Arabidopsis thaliana UMP-CMP kinase 3 (UMK3) [O04905]

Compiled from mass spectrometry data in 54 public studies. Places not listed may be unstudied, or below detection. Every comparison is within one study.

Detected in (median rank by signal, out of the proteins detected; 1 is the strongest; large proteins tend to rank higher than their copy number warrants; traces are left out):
cell suspension culture  rank 550 of 4800 (1 study)
cultured cells  rank 640 of 3500 (3 studies, 560 to 810)
whole plant  rank 770 of 4600 (5 studies, 540 to 2100)
rosette  rank 820 of 3100 (4 studies, 700 to 1400)
seedling  rank 960 of 3900 (18 studies, middle half 610 to 1300)
root  rank 1400 of 6600 (5 studies, 460 to 2600)
leaf epidermis  rank 1200 of 3700 (1 study)
leaf epidermis (Arabidopsis thaliana with Fusarium graminearum)  rank 1300 of 3600 (1 study)
shoot  rank 1600 of 4400 (5 studies, 1300 to 2000)
leaf  rank 1400 of 3000 (9 studies, middle half 900 to 1600)
seed  rank 2500 of 4600 (2 studies, 940 to 4100)

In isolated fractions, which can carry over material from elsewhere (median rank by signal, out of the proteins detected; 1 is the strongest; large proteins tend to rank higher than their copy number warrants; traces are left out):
hypocotyl, cytosol  rank 350 of 2900 (1 study)
cell suspension culture, soluble fraction  rank 550 of 6000 (1 study)
pollen, mitochondria  rank 250 of 880 (1 study)
chloroplasts  rank 810 of 3700 (1 study)

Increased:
seeds of Arabidopsis thaliana Col-0 | 26 h vs 6 h after imbibition | 3.4-fold (n=3)
seeds of Arabidopsis thaliana Col-0 | 48 h vs 26 h after imbibition | 2.9-fold (n=3)
seeds of Arabidopsis thaliana accession Col-0 | imbibed (48 h) vs after-ripened seeds, monosomal fraction | 6-fold (n=3)
seedlings of Arabidopsis thaliana Col-0 | 150 mM NaCl for 2 days vs untreated, in Col-0 | 3.3-fold (n=3)

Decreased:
seeds of Arabidopsis thaliana accession Cvi-0 vs seeds of Arabidopsis thaliana accession Col-0 | Cvi-0 vs Col-0, imbibed seeds, monosomal fraction | 3.3-fold (n=3)
whole seedlings of Arabidopsis thaliana Col-0 grown 3 days in the dark | 24 h white light vs 0 h (etiolated) | 1.6-fold (n=3)
whole seedlings of Arabidopsis thaliana Col-0 grown 3 days in the dark | 48 h white light vs 0 h (etiolated) | 1.7-fold (n=3)
whole seedlings of Arabidopsis thaliana Col-0 grown 3 days in the dark | 72 h white light vs 0 h (etiolated) | 2.2-fold (n=3)
whole seedlings of Arabidopsis thaliana Col-0 grown 3 days in the dark | 96 h white light vs 0 h (etiolated) | 2.2-fold (n=3)

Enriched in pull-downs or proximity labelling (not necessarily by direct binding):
anti-FLAG pull-downs from roots of Arabidopsis thaliana fei1fei2 seedlings | FLAG-tagged wild-type HSP70-1 pull-down vs untagged control | 2-fold (n=6)

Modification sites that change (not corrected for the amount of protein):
K80 ubiquitination (K-ε-GG) (O04905): 10-day-old Arabidopsis thaliana seedlings | dexamethasone (10 µM, 6 h, VND7 induction) vs mock, in VND7-VP16-GR line | 3.8-fold lower (n=4)